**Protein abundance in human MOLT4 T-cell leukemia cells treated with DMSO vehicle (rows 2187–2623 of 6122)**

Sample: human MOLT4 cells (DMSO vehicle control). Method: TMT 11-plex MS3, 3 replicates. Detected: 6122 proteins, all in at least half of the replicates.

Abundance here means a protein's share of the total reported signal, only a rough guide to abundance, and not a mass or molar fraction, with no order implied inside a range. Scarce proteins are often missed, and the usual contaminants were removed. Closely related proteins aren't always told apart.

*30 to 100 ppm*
Symbol	Protein
A0A1W2PRB8	Cofactor required for Sp1 transcriptional activation subunit 6
AAAS	Aladin
AAR2	Protein AAR2 homolog
AARS2	Alanine--tRNA ligase, mitochondrial
ABCF3	ATP-binding cassette sub-family F member 3
ACADSB	Short/branched chain specific acyl-CoA dehydrogenase, mitochondrial
ACOT13	Acyl-coenzyme A thioesterase 13
ACTR10	Actin-related protein 10
ADAM10	Disintegrin and metalloproteinase domain-containing protein 10
AGFG1	Arf-GAP domain and FG repeat-containing protein 1
AIMP2	Aminoacyl tRNA synthase complex-interacting multifunctional protein 2
AKAP1	A-kinase anchor protein 1, mitochondrial
AKAP9	A-kinase anchor protein 9
ALDH6A1	Methylmalonate-semialdehyde/malonate-semialdehyde dehydrogenase [acylating], mitochondrial
ANKZF1	tRNA endonuclease ANKZF1
AP1S1	AP-1 complex subunit sigma-1A
APIP	Methylthioribulose-1-phosphate dehydratase
APOO	MICOS complex subunit MIC26
ARFGAP3	ADP-ribosylation factor GTPase-activating protein 3
ARFIP1	Arfaptin-1
ARHGAP19	Rho GTPase-activating protein 19
ARHGEF18	Rho guanine nucleotide exchange factor 18
ARMC1	Armadillo repeat-containing protein 1
ARMC10	Armadillo repeat-containing protein 10
ASMTL	Probable bifunctional dTTP/UTP pyrophosphatase/methyltransferase protein
ATG4B	Cysteine protease ATG4B
ATL3	Atlastin GTPase 3
ATP13A1	Endoplasmic reticulum transmembrane helix translocase
ATP5MF	ATP synthase F(0) complex subunit f, mitochondrial
ATP6V0D1	V-type proton ATPase subunit d 1
ATP6V1D	V-type proton ATPase subunit D
ATP6V1G1	V-type proton ATPase subunit G 1
ATRIP	ATR-interacting protein
ATXN3	Ataxin-3
B2M	Beta-2-microglobulin
BAG1	BAG family molecular chaperone regulator 1
BCCIP	BRCA2 and CDKN1A-interacting protein
BCL2L13	Bcl-2-like protein 13
BCL7A	B-cell CLL/lymphoma 7 protein family member A
BIN2	Bridging integrator 2
BIRC5	Baculoviral IAP repeat-containing protein 5
BRD2	Bromodomain-containing protein 2
C2CD5	C2 domain-containing protein 5
CBS	Cystathionine beta-synthase
CBX2	Chromobox protein homolog 2
CBX8	Chromobox protein homolog 8
CC2D1A	Coiled-coil and C2 domain-containing protein 1A
CC2D1B	Coiled-coil and C2 domain-containing protein 1B
CCDC12	Coiled-coil domain-containing protein 12
CCDC134	Coiled-coil domain-containing protein 134
CCDC86	Coiled-coil domain-containing protein 86
CCNB1	G2/mitotic-specific cyclin-B1
CCNK	Cyclin-K
CCNT1	Cyclin-T1
CD2BP2	CD2 antigen cytoplasmic tail-binding protein 2
CDC16	Cell division cycle protein 16 homolog
CDC45	Cell division control protein 45 homolog
CDCA7L	Cell division cycle-associated 7-like protein
CDK5RAP3	CDK5 regulatory subunit-associated protein 3
CDKAL1	Threonylcarbamoyladenosine tRNA methylthiotransferase
CEP55	Centrosomal protein of 55 kDa
CFAP298	Cilia- and flagella-associated protein 298
CHD8	Chromodomain-helicase-DNA-binding protein 8
CHEK2	Serine/threonine-protein kinase Chk2
CHMP1A	Charged multivesicular body protein 1a
CHTOP	Chromatin target of PRMT1 protein
CLIC4	Chloride intracellular channel protein 4
CLPP	ATP-dependent Clp protease proteolytic subunit, mitochondrial
CLTB	Clathrin light chain B
CLUH	Clustered mitochondria protein homolog
CMAS	N-acylneuraminate cytidylyltransferase
CNOT7	CCR4-NOT transcription complex subunit 7
COA3	Cytochrome c oxidase assembly factor 3 homolog, mitochondrial
COASY	Bifunctional coenzyme A synthase
COMMD3-BMI1	Polycomb complex protein BMI-1
COPZ1	Coatomer subunit zeta-1
CORO1B	Coronin-1B
COX6B1	Cytochrome c oxidase subunit 6B1
COX7C	Cytochrome c oxidase subunit 7C, mitochondrial
CPVL	Probable serine carboxypeptidase CPVL
CTSB	Cathepsin B
CTSC	Dipeptidyl peptidase 1
CUTA	Protein CutA
CWC22	Pre-mRNA-splicing factor CWC22 homolog
CYC1	Cytochrome c1, heme protein, mitochondrial
DAD1	Dolichyl-diphosphooligosaccharide--protein glycosyltransferase subunit DAD1
DCAF1	DDB1- and CUL4-associated factor 1
DCAF7	DDB1- and CUL4-associated factor 7
DDB2	DNA damage-binding protein 2
DDRGK1	DDRGK domain-containing protein 1
DDX10	Probable ATP-dependent RNA helicase DDX10
DDX3Y	ATP-dependent RNA helicase DDX3Y
DDX51	ATP-dependent RNA helicase DDX51
DDX52	Probable ATP-dependent RNA helicase DDX52
DDX56	Probable ATP-dependent RNA helicase DDX56
DHODH	Dihydroorotate dehydrogenase (quinone), mitochondrial
DIABLO	Diablo IAP-binding mitochondrial protein
DLG1	Disks large homolog 1
DLGAP4	Disks large-associated protein 4
DMAP1	DNA methyltransferase 1-associated protein 1
DNAAF5	Dynein axonemal assembly factor 5
DNAJC5	DnaJ homolog subfamily C member 5
DPP9	Dipeptidyl peptidase 9
DPYD	Dihydropyrimidine dehydrogenase [NADP(+)]
DUSP3	Dual specificity protein phosphatase 3
EEFSEC	Selenocysteine-specific elongation factor
EGLN1	Egl nine homolog 1
EHMT1	Histone-lysine N-methyltransferase EHMT1
EHMT2	Histone-lysine N-methyltransferase EHMT2
EIF2B2	Translation initiation factor eIF2B subunit beta
EIF2B4	Translation initiation factor eIF2B subunit delta
EIF2B5	Translation initiation factor eIF2B subunit epsilon
EIF4G3	Eukaryotic translation initiation factor 4 gamma 3
ERLIN1	Erlin-1
ESCO1	N-acetyltransferase ESCO1
ESF1	ESF1 homolog
EXOC3	Exocyst complex component 3
EXOSC1	Exosome complex component CSL4
EXOSC4	Exosome complex component RRP41
EXOSC6	Exosome complex component MTR3
FAH	Fumarylacetoacetase
FAM136A	Protein FAM136A
FAM76B	Protein FAM76B
FDXR	NADPH:adrenodoxin oxidoreductase, mitochondrial
FHIP2A	FHF complex subunit HOOK interacting protein 2A
FIBP	Acidic fibroblast growth factor intracellular-binding protein
FIS1	Mitochondrial fission 1 protein
FMR1	Fragile X messenger ribonucleoprotein 1
FN3KRP	Ketosamine-3-kinase
GABPB1	GA-binding protein subunit beta-1
GCAT	2-amino-3-ketobutyrate coenzyme A ligase, mitochondrial
GEMIN4	Gem-associated protein 4
GET3	ATPase GET3
GFUS	GDP-L-fucose synthase
GGA1	ADP-ribosylation factor-binding protein GGA1
GIMAP7	GTPase IMAP family member 7
GINS1	DNA replication complex GINS protein PSF1
GLB1	Beta-galactosidase
GLIPR2	Golgi-associated plant pathogenesis-related protein 1
GLRX5	Glutaredoxin-related protein 5, mitochondrial
GLS	Glutaminase kidney isoform, mitochondrial
GLTP	Glycolipid transfer protein
GMPPA	Mannose-1-phosphate guanylyltransferase regulatory subunit alpha
GNA15	Guanine nucleotide-binding protein subunit alpha-15
GNG2	Guanine nucleotide-binding protein G(I)/G(S)/G(O) subunit gamma-2
GNG5	Guanine nucleotide-binding protein G(I)/G(S)/G(O) subunit gamma-5
GNPNAT1	Glucosamine 6-phosphate N-acetyltransferase
GPATCH8	G patch domain-containing protein 8
GPX4	Phospholipid hydroperoxide glutathione peroxidase GPX4
GRAMD4	GRAM domain-containing protein 4
GSDMD	Gasdermin-D
GSK3A	Glycogen synthase kinase-3 alpha
GTF2E1	General transcription factor IIE subunit 1
GTF3C3	General transcription factor 3C polypeptide 3
GTF3C4	General transcription factor 3C polypeptide 4
GTSE1	G2 and S phase-expressed protein 1
GUK1	Guanylate kinase
GYS1	Glycogen [starch] synthase, muscle
H3-3A	Histone H3.3
HAUS3	HAUS augmin-like complex subunit 3
HAUS5	HAUS augmin-like complex subunit 5
HDAC2	Histone deacetylase 2
HDDC2	5'-deoxynucleotidase HDDC2
HDGFL3	Hepatoma-derived growth factor-related protein 3
HEBP2	Heme-binding protein 2
HERC5	E3 ISG15--protein ligase HERC5
HGH1	Protein HGH1 homolog
HIBADH	3-hydroxyisobutyrate dehydrogenase, mitochondrial
HIRIP3	HIRA-interacting protein 3
HMG20A	High mobility group protein 20A
HNRNPH2	Heterogeneous nuclear ribonucleoprotein H2
HSDL1	Inactive hydroxysteroid dehydrogenase-like protein 1
HSPA4L	Heat shock 70 kDa protein 4L
IGFBP2	Insulin-like growth factor-binding protein 2
IKBKG	NF-kappa-B essential modulator
INTS3	Integrator complex subunit 3
INTS9	Integrator complex subunit 9
IRF2	Interferon regulatory factor 2
IRF2BP2	Interferon regulatory factor 2-binding protein 2
IRGQ	Immunity-related GTPase family Q protein
ITGAL	Integrin alpha-L
ITPR3	Inositol 1,4,5-trisphosphate-gated calcium channel ITPR3
KDM2A	Lysine-specific demethylase 2A
KNL1	Outer kinetochore KNL1 complex subunit KNL1
KRI1	Protein KRI1 homolog
LARS2	Leucine--tRNA ligase, mitochondrial
LAS1L	Ribosomal biogenesis protein LAS1L
LCMT1	Leucine carboxyl methyltransferase 1
LEMD2	LEM domain-containing protein 2
LRPAP1	Alpha-2-macroglobulin receptor-associated protein
LSG1	Large subunit GTPase 1 homolog
LSM3	U6 snRNA-associated Sm-like protein LSm3
LYPLA1	Acyl-protein thioesterase 1
M6PR	Cation-dependent mannose-6-phosphate receptor
MAGT1	Dolichyl-diphosphooligosaccharide--protein glycosyltransferase subunit MAGT1
MAPKAPK2	MAP kinase-activated protein kinase 2
MARK2	Serine/threonine-protein kinase MARK2
MAVS	Mitochondrial antiviral-signaling protein
MDC1	Mediator of DNA damage checkpoint protein 1
MECP2	Methyl-CpG-binding protein 2
MED1	Mediator of RNA polymerase II transcription subunit 1
MED24	Mediator of RNA polymerase II transcription subunit 24
MEPCE	7SK snRNA methylphosphate capping enzyme
METTL3	N(6)-adenosine-methyltransferase catalytic subunit METTL3
MIER1	Mesoderm induction early response protein 1
MKKS	Alternative protein MKKS
MKRN2	E3 ubiquitin-protein ligase makorin-2
MMTAG2	Multiple myeloma tumor-associated protein 2
MPI	Mannose-6-phosphate isomerase
MRPL1	Large ribosomal subunit protein uL1m
MRPL40	Large ribosomal subunit protein mL40
MRPL43	Large ribosomal subunit protein mL43
MRPL44	Large ribosomal subunit protein mL44
MRPL46	Large ribosomal subunit protein mL46
MRPL48	Large ribosomal subunit protein mL48
MRPL9	Large ribosomal subunit protein bL9m
MRPS23	Small ribosomal subunit protein mS23
MRPS9	Small ribosomal subunit protein uS9m
MRRF	Ribosome-recycling factor, mitochondrial
MSH3	DNA mismatch repair protein Msh3
MTF2	Metal-response element-binding transcription factor 2
MTX1	Metaxin-1
MVD	Diphosphomevalonate decarboxylase
MYCBP	c-Myc-binding protein
MYEF2	Myelin expression factor 2
MYG1	MYG1 exonuclease
NBN	Nibrin
NDRG3	Protein NDRG3
NDUFA7	NADH dehydrogenase [ubiquinone] 1 alpha subcomplex subunit 7
NDUFAB1	Acyl carrier protein, mitochondrial
NDUFAF2	NADH dehydrogenase [ubiquinone] 1 alpha subcomplex assembly factor 2
NDUFAF4	NADH dehydrogenase [ubiquinone] 1 alpha subcomplex assembly factor 4
NDUFB7	NADH dehydrogenase [ubiquinone] 1 beta subcomplex subunit 7
NDUFS5	NADH dehydrogenase [ubiquinone] iron-sulfur protein 5
NDUFS7	NADH dehydrogenase [ubiquinone] iron-sulfur protein 7, mitochondrial
NDUFS8	NADH dehydrogenase [ubiquinone] iron-sulfur protein 8, mitochondrial
NEDD1	Protein NEDD1
NELFCD	Negative elongation factor C/D
NEMF	Ribosome quality control complex subunit NEMF
NFATC2IP	NFATC2-interacting protein
NFYC	Nuclear transcription factor Y subunit gamma
NIP7	60S ribosome subunit biogenesis protein NIP7 homolog
NIPSNAP2	Protein NipSnap homolog 2
NKRF	NF-kappa-B-repressing factor
NLE1	Notchless protein homolog 1
NMD3	60S ribosomal export protein NMD3
NOL7	U3 small nucleolar RNA-associated protein NOL7
NOTCH1	Neurogenic locus notch homolog protein 1
NRBP1	Nuclear receptor-binding protein
NSD3	Histone-lysine N-methyltransferase NSD3
NSMCE3	Non-structural maintenance of chromosomes element 3 homolog
NSUN5	28S rRNA (cytosine-C(5))-methyltransferase
NUDT1	Oxidized purine nucleoside triphosphate hydrolase
NUDT9	ADP-ribose pyrophosphatase, mitochondrial
NUF2	Kinetochore protein Nuf2
NUP188	Nucleoporin NUP188
NUP37	Nucleoporin Nup37
OSBPL11	Oxysterol-binding protein-related protein 11
PAIP1	Polyadenylate-binding protein-interacting protein 1
PAK1IP1	p21-activated protein kinase-interacting protein 1
PANK4	4'-phosphopantetheine phosphatase
PARVG	Gamma-parvin
PCID2	PCI domain-containing protein 2
PCYOX1	Prenylcysteine oxidase 1
PDCD4	Programmed cell death protein 4
PDCD6	Programmed cell death protein 6
PDPR	Pyruvate dehydrogenase phosphatase regulatory subunit, mitochondrial
PECAM1	Platelet endothelial cell adhesion molecule
PEPD	Xaa-Pro dipeptidase
PEX14	Peroxisomal membrane protein PEX14
PGM3	Phosphoacetylglucosamine mutase
PHAX	Phosphorylated adapter RNA export protein
PHC2	Polyhomeotic-like protein 2
PHF14	PHD finger protein 14
PHF2	Lysine-specific demethylase PHF2
PHF5A	PHD finger-like domain-containing protein 5A
PI4K2A	Phosphatidylinositol 4-kinase type 2-alpha
PIH1D1	PIH1 domain-containing protein 1
PIK3R1	Phosphatidylinositol 3-kinase regulatory subunit alpha
PIP4K2B	Phosphatidylinositol 5-phosphate 4-kinase type-2 beta
PITPNA	Phosphatidylinositol transfer protein alpha isoform
POFUT1	GDP-fucose protein O-fucosyltransferase 1
POLE4	DNA polymerase epsilon subunit 4
POLR1A	DNA-directed RNA polymerase I subunit RPA1
POLR1E	DNA-directed RNA polymerase I subunit RPA49
POLR1G	DNA-directed RNA polymerase I subunit RPA34
POLR2C	DNA-directed RNA polymerase II subunit RPB3
POLR2E	DNA-directed RNA polymerases I, II, and III subunit RPABC1
POLRMT	DNA-directed RNA polymerase, mitochondrial
PPAN	Suppressor of SWI4 1 homolog
PPIG	Peptidyl-prolyl cis-trans isomerase G
PPIL2	RING-type E3 ubiquitin-protein ligase PPIL2
PPM1B	Protein phosphatase 1B
PPP1R18	Phostensin
PQBP1	Polyglutamine-binding protein 1
PRAF2	PRA1 family protein 2
PRCC	Proline-rich protein PRCC
PREB	Guanine nucleotide-exchange factor SEC12
PRKAA1	5'-AMP-activated protein kinase catalytic subunit alpha-1
PRKCH	Protein kinase C eta type
PRPSAP1	Phosphoribosyl pyrophosphate synthase-associated protein 1
PSMC3IP	Homologous-pairing protein 2 homolog
PSME3IP1	PSME3-interacting protein
PTBP3	Polypyrimidine tract-binding protein 3
PTK2B	Protein-tyrosine kinase 2-beta
PTP4A2/PTP4A1	Protein tyrosine phosphatase type IVA 2
PUS1	Pseudouridylate synthase 1 homolog
PWP1	Periodic tryptophan protein 1 homolog
PWP2	Periodic tryptophan protein 2 homolog
PYCR1	Pyrroline-5-carboxylate reductase 1, mitochondrial
PYM1	Partner of Y14 and mago
QKI	KH domain-containing RNA-binding protein QKI
RAB21	Ras-related protein Rab-21
RAB22A	Ras-related protein Rab-22A
RAB35	Ras-related protein Rab-35
RAB5B	Ras-related protein Rab-5B
RAB8B	Ras-related protein Rab-8B
RABGAP1	Rab GTPase-activating protein 1
RABL6	Rab-like protein 6
RAF1	RAF proto-oncogene serine/threonine-protein kinase
RASA2	Ras GTPase-activating protein 2
RBM12B	RNA-binding protein 12B
RBM33	RNA-binding protein 33
RBM42	RNA-binding protein 42
RBPJ	Recombining binding protein suppressor of hairless
RDH11	Retinol dehydrogenase 11
REL	Proto-oncogene c-Rel
RELA	Transcription factor p65
REXO2	Oligoribonuclease, mitochondrial
RHOT1	Mitochondrial Rho GTPase 1
RIC8A	Chaperone Ric-8A
RING1	E3 ubiquitin-protein ligase RING1
RIOX2	Ribosomal oxygenase 2
RMDN1	Regulator of microtubule dynamics protein 1
RNF114	E3 ubiquitin-protein ligase RNF114
ROCK2	Rho-associated protein kinase 2
RPF2	Ribosome production factor 2 homolog
RPRD1A	Regulation of nuclear pre-mRNA domain-containing protein 1A
RPRD2	Regulation of nuclear pre-mRNA domain-containing protein 2
RRP9	U3 small nucleolar RNA-interacting protein 2
RSBN1L	Lysine-specific demethylase RSBN1L
RTCA	RNA 3'-terminal phosphate cyclase
SAAL1	Protein SAAL1
SAMD9	Sterile alpha motif domain-containing protein 9
SBDS	Ribosome maturation protein SBDS
SCAF1	Splicing factor, arginine/serine-rich 19
SCAMP2	Secretory carrier-associated membrane protein 2
SCYL2	SCY1-like protein 2
SEC23A	Protein transport protein Sec23A
SEC24B	Protein transport protein Sec24B
SEC24D	Protein transport protein Sec24D
SELENOF	Selenoprotein F
SELENOH	Selenoprotein H
SENP3	Sentrin-specific protease 3
SHMT1	Serine hydroxymethyltransferase, cytosolic
SKIC2	Superkiller complex protein 2
SLC25A10	Mitochondrial dicarboxylate carrier
SLC35A4	SLC35A4 upstream open reading frame protein
SLC7A1	High affinity cationic amino acid transporter 1
SLC7A5	Large neutral amino acids transporter small subunit 1
SMC1B	Structural maintenance of chromosomes protein 1B
SMC6	Structural maintenance of chromosomes protein 6
SMPD4	Sphingomyelin phosphodiesterase 4
SMYD3	Histone-lysine N-methyltransferase SMYD3
SPCS3	Signal peptidase complex subunit 3
SPEN	Msx2-interacting protein
SRA1	Steroid receptor RNA activator 1
SRC	Proto-oncogene tyrosine-protein kinase Src
STAG1	Cohesin subunit SA-1
STAMBP	STAM-binding protein
STAU2	Double-stranded RNA-binding protein Staufen homolog 2
STEEP1	STING ER exit protein
STIM1	Stromal interaction molecule 1
SUGP1	SURP and G-patch domain-containing protein 1
SURF6	Surfeit locus protein 6
TAF6	Transcription initiation factor TFIID subunit 6
TAF9B	Transcription initiation factor TFIID subunit 9B
TAP2	Antigen peptide transporter 2
TAPBP	Tapasin
TARS2	Threonine--tRNA ligase, mitochondrial
TATDN1	Deoxyribonuclease TATDN1
TBC1D1	TBC1 domain family member 1
TDP2	Tyrosyl-DNA phosphodiesterase 2
TELO2	Telomere length regulation protein TEL2 homolog
TEX10	Testis-expressed protein 10
TEX264	Testis-expressed protein 264
TK1	Thymidine kinase, cytosolic
TLK2	Serine/threonine-protein kinase tousled-like 2
TLN2	Talin-2
TM9SF4	Transmembrane 9 superfamily member 4
TMED2	Transmembrane emp24 domain-containing protein 2
TMX3	Protein disulfide-isomerase TMX3
TP53RK	EKC/KEOPS complex subunit TP53RK
TRAF2	TNF receptor-associated factor 2
TRAF3IP3	TRAF3-interacting JNK-activating modulator
TRAPPC3	Trafficking protein particle complex subunit 3
TRIM23	E3 ubiquitin-protein ligase TRIM23
TRIM24	Transcription intermediary factor 1-alpha
TRMT112	Multifunctional methyltransferase subunit TRM112-like protein
TRMT2A	tRNA (uracil-5-)-methyltransferase homolog A
TSC22D4	TSC22 domain family protein 4
TTC27	Tetratricopeptide repeat protein 27
TTN	Titin
TUBG1/TUBG2	Tubulin gamma-1 chain
TXLNG	Gamma-taxilin
TXN2	Thioredoxin, mitochondrial
TXNL4A	Thioredoxin-like protein 4A
UBA5	Ubiquitin-like modifier-activating enzyme 5
UBE2H	Ubiquitin-conjugating enzyme E2 H
UBE4A	Ubiquitin conjugation factor E4 A
UBLCP1	Ubiquitin-like domain-containing CTD phosphatase 1
UBQLN4	Ubiquilin-4
UBXN4	UBX domain-containing protein 4
UBXN7	UBX domain-containing protein 7
UNG	Uracil-DNA glycosylase
UTP15	U3 small nucleolar RNA-associated protein 15 homolog
UTP18	U3 small nucleolar RNA-associated protein 18 homolog
VAMP2	Vesicle-associated membrane protein 2
VAV3	Guanine nucleotide exchange factor VAV3
VCPIP1	Deubiquitinating protein VCPIP1
VPS13A	Intermembrane lipid transfer protein VPS13A
VPS25	Vacuolar protein-sorting-associated protein 25
WASHC2C	WASH complex subunit 2C
WDR74	WD repeat-containing protein 74
WDR75	WD repeat-containing protein 75
XRCC4	DNA repair protein XRCC4
XRN1	5'-3' exoribonuclease 1
YARS2	Tyrosine--tRNA ligase, mitochondrial
YTHDF3	YTH domain-containing family protein 3
ZC3H13	Zinc finger CCCH domain-containing protein 13
ZC3HC1	Zinc finger C3HC-type protein 1
ZMAT2	Zinc finger matrin-type protein 2
ZMYM3	Zinc finger MYM-type protein 3
ZMYM4	Zinc finger MYM-type protein 4
ZNF346	Zinc finger protein 346
ZNF468/ZNF28/ZNF888/…	Zinc finger protein 468
ZNF622	Cytoplasmic 60S subunit biogenesis factor ZNF622